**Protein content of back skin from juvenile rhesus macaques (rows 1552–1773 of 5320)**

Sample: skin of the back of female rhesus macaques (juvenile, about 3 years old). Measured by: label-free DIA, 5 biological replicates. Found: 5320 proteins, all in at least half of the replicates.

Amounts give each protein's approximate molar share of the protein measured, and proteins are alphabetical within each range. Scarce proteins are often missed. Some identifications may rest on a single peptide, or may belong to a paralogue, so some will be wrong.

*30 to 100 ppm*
A0A1D5RA11
A0A1D5RDF7
DNPEP (Aspartyl aminopeptidase)
EGK_13027 (Synaptic vesicle membrane protein VAT-1-like protein-like protein)
F6SI36
F7GSE6
F7H5B5
GALM (Aldose 1-epimerase)
ND5 (NADH-ubiquinone oxidoreductase chain 5)
PSMB4 (Proteasome subunit beta)
PTGR2 (Prostaglandin reductase 2)
RABIF (Guanine nucleotide exchange factor MSS4)
SNRPA1 (Small nuclear ribonucleoprotein polypeptide A')
TGM3 (protein-glutamine gamma-glutamyltransferase)
UBQLN1 (Ubiquilin 1)
YARS1 (Tyrosine--tRNA ligase)

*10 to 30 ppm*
A0A0H4LDP9 (Immunglobulin light chain variable region)
A0A0H4LFN4 (Immunglobulin light chain variable region)
A0A0H4LHQ8 (Immunglobulin light chain variable region)
A0A1D5Q0F3
A0A1D5Q1G9
A0A1D5Q271
A0A1D5Q2L5
A0A1D5Q2M3
A0A1D5Q3W5
A0A1D5Q4Q7
A0A1D5Q8C4
A0A1D5Q8M5
A0A1D5QB80
A0A1D5QBE1
A0A1D5QBF5
A0A1D5QBM9
A0A1D5QDJ9
A0A1D5QED4
A0A1D5QEK1
A0A1D5QFQ1
A0A1D5QGA4
A0A1D5QJQ3
A0A1D5QKU8
A0A1D5QLZ9
A0A1D5QMB6
A0A1D5QUI1
A0A1D5R1C2
A0A1D5R6H8
A0A1D5R6Q4
A0A1D5R6T2
A0A1D5R9A4
A0A1D5R9T9
A0A1D5RKR8
A0A1D5RL49
ABCF1 (ATP binding cassette subfamily F member 1)
ABHD5 (1-acylglycerol-3-phosphate O-acyltransferase ABHD5)
ABRACL (Costars family protein ABRACL)
ACTR2 (Actin-related protein 2)
ADSL (Adenylosuccinate lyase)
AEBP1 (Adipocyte enhancer-binding protein 1)
ALAD (Delta-aminolevulinic acid dehydratase)
ALDH1L1 (10-formyltetrahydrofolate dehydrogenase)
ALDH3A2 (Aldehyde dehydrogenase)
ANGPTL7 (Angiopoietin like 7)
API5 (Apoptosis inhibitor 5)
APIP (Methylthioribulose-1-phosphate dehydratase)
ARHGEF2 (Rho guanine nucleotide exchange factor 2)
ARPC1A (Actin-related protein 2/3 complex subunit)
ATXN3 (ubiquitinyl hydrolase 1)
BBX (HMG box transcription factor BBX)
BOLA1 (BolA-like protein 1)
BRK1 (Protein BRICK1)
BZW1 (Basic leucine zipper and W2 domains 1)
C1QC (Complement C1q C chain)
C1QTNF5 (Complement C1q tumor necrosis factor-related protein 5)
C8B (Complement component C8 beta chain)
CAPS (Calcyphosin)
CBX1 (Chromobox 1)
CD248 (Endosialin)
CD2AP (CD2 associated protein)
CES1 (Carboxylic ester hydrolase)
CNPY4 (Canopy FGF signaling regulator 4)
COCH (Cochlin)
COL28A1 (Collagen alpha-1(XXVIII) chain)
COMMD1 (COMM domain-containing protein 1)
COQ3 (Ubiquinone biosynthesis O-methyltransferase, mitochondrial)
CPNE3 (Copine-3)
CRIP1 (Cysteine-rich protein 1)
CSNK2B (Casein kinase II subunit beta)
CTSC (Dipeptidyl peptidase 1)
CYTH3 (Cytohesin 3)
DBN1 (Drebrin)
DBNL (Drebrin-like protein)
DERL1 (Derlin)
DGKA (Diacylglycerol kinase)
DKC1 (H/ACA ribonucleoprotein complex subunit DKC1)
DNAJA2 (DnaJ homolog subfamily A member 2)
DNAJB1 (DnaJ heat shock protein family (Hsp40) member B1)
DRG2 (Developmentally-regulated GTP-binding protein 2)
DSC2 (Desmocollin-2 isoform Dsc2a preproprotein)
EGK_00754 (Epidermal growth factor receptor substrate 15)
EGK_01220 (Acidic leucine-rich nuclear phosphoprotein 32 family member)
EGK_01700 (Laminin subunit beta-3)
EGK_01735 (N-fatty-acyl-amino acid synthase/hydrolase PM20D1)
EGK_02840 (Ig-like domain-containing protein)
EGK_03108 (NADH dehydrogenase [ubiquinone] 1 alpha subcomplex subunit 6)
EGK_05438 (Sepiapterin reductase)
EGK_05904 (Large ribosomal subunit protein bL21m)
EGK_07173 (14 kDa phosphohistidine phosphatase)
EGK_09507 (AFG3-like protein 2)
EGK_09830 (Calponin)
EGK_10076 (Peptidyl-prolyl cis-trans isomerase)
EGK_10759 (Vasodilator-stimulated phosphoprotein)
EGK_10760 (Optic atrophy 3 protein)
EGK_10842 (Sulfotransferase)
EGK_15252 (A kinase-anchoring proteins AKAP-5 and AKAP-12 calmodulin (CaM)-binding domain-containing protein)
EGK_16840 (Septin-type G domain-containing protein)
EGK_19693 (Mannose-binding protein C)
EGK_20314 (SH3 domain-containing kinase-binding protein 1)
EIF2S2 (Eukaryotic translation initiation factor 2 subunit 2)
EIF4G2 (Eukaryotic translation initiation factor 4 gamma 2)
ENDOD1 (Endonuclease domain containing 1)
ERGIC1 (Endoplasmic reticulum-Golgi intermediate compartment protein)
ESYT2 (Extended synaptotagmin-2)
F2 (Prothrombin)
F6PU89
F6QL03
F6QUD5
F6S1B7
F6SCE9
F6U3G9
F6UMF0
F6XMG6
F6XVV5
F6YSK1 (Ig-like domain-containing protein)
F7BS81
F7FA51
F7FQN1
F7GKI2
F7GSG4
F7H7B1
F7HRG6
FAM162A (Protein FAM162A)
FARSB (Phenylalanine--tRNA ligase beta subunit)
FCGR2B (Low affinity immunoglobulin gamma Fc region receptor III-A)
FLOT1 (Flotillin)
FNBP1L (Protein Dr1)
FRG1 (Protein FRG1)
FUCA1 (Tissue alpha-L-fucosidase)
G7MI49
GATM (Glycine amidinotransferase)
GBE1 (1,4-alpha-glucan-branching enzyme)
GCLC (Glutamate--cysteine ligase)
GET1 (Guided entry of tail-anchored proteins factor 1)
GMPS (GMP synthase [glutamine-hydrolyzing])
GNAI1 (Guanine nucleotide-binding protein G(i) subunit alpha-1)
GNAI2 (Guanine nucleotide-binding protein G(i) subunit alpha-2)
GNAQ (Guanine nucleotide-binding protein subunit alpha)
HGS (Hepatocyte growth factor-regulated tyrosine kinase substrate)
HIBCH (3-hydroxyisobutyryl-CoA hydrolase)
HMGB3 (High mobility group protein B3)
HSD17B12 (Very-long-chain 3-oxoacyl-CoA reductase)
HTATIP2 (Protein arginine N-methyltransferase 3)
I2CYY2
ICAM1 (Intercellular adhesion molecule 1)
IDH3G (Isocitrate dehydrogenase [NAD] subunit, mitochondrial)
IGF2R (Cation-independent mannose-6-phosphate receptor)
ITIH4 (Inter-alpha-trypsin inhibitor heavy chain 4)
KLC3 (Kinesin light chain)
KLK6 (Kallikrein-6 isoform A preproprotein)
KPNA3 (Importin subunit alpha)
KTN1 (Kinectin 1)
LAMTOR5 (Ragulator complex protein LAMTOR5)
LGALSL (Galectin)
LNPK (Endoplasmic reticulum junction formation protein lunapark)
LOC716188 (Nipsnap homolog 3B)
LRG1 (Leucine rich alpha-2-glycoprotein 1)
LTBP4 (Latent-transforming growth factor beta-binding protein 4)
LYG2 (Lysozyme g-like protein)
MACROD1 (MACRO domain-containing protein 1)
MGST1 (Microsomal glutathione S-transferase 1)
MGST3 (Glutathione S-transferase 3, mitochondrial)
MOCS2 (Molybdopterin synthase sulfur carrier subunit)
MRC2 (C-type mannose receptor 2)
MYH11 (Myosin-11)
NAAA (N-acylethanolamine-hydrolyzing acid amidase)
ND1 (NADH-ubiquinone oxidoreductase chain 1)
NDUFA12 (NADH dehydrogenase [ubiquinone] 1 alpha subcomplex subunit 12)
NIBAN2 (Protein Niban 2)
NPTN (Neuroplastin)
NUCB1 (Nucleobindin-1)
OSBP (Oxysterol-binding protein)
PAPLN (Papilin)
PAQR8 (Membrane progestin receptor beta)
PCNA (DNA sliding clamp PCNA)
PLPP3 (Phospholipid phosphatase 3)
POLR2D (DNA-directed RNA polymerase II subunit RPB4)
PPP1R12B (Protein phosphatase 1 regulatory subunit)
PPP4C (Serine/threonine-protein phosphatase)
PSMB3 (Proteasome subunit beta)
PSMD12 (26S proteasome non-ATPase regulatory subunit 12)
PSMD13 (26S proteasome non-ATPase regulatory subunit 13)
PSMD7 (26S proteasome non-ATPase regulatory subunit 7)
PTK7 (Inactive tyrosine-protein kinase 7)
PYGL (Alpha-1,4 glucan phosphorylase)
RAB5C (small monomeric GTPase)
RBM39 (RNA binding motif protein 39)
SEC22B (Vesicle-trafficking protein SEC22b)
SEC61G (Protein transport protein Sec61 subunit gamma)
SERPIND1 (Heparin cofactor 2)
SGCD (Sarcoglycan delta)
SLC30A1 (Uncharacterized protein)
SMTNL1 (Smoothelin like 1)
SNTB2 (Beta-2-syntrophin)
SQOR (Sulfide:quinone oxidoreductase, mitochondrial)
SRRM2 (Serine/arginine repetitive matrix 2)
SSH3 (protein-serine/threonine phosphatase)
TBC1D13 (TBC1 domain family member 13)
TCERG1 (Transcription elongation regulator 1)
TIMM9 (Mitochondrial import inner membrane translocase subunit)
TPP2 (Tripeptidyl-peptidase 2)
TRIM25 (E3 ubiquitin/ISG15 ligase TRIM25)
UBTD2 (Ubiquitin domain containing 2)
VWA5A (von Willebrand factor A domain-containing protein 5A)
WDR33 (pre-mRNA 3' end processing protein WDR33)
WDR91 (WD repeat-containing protein 91)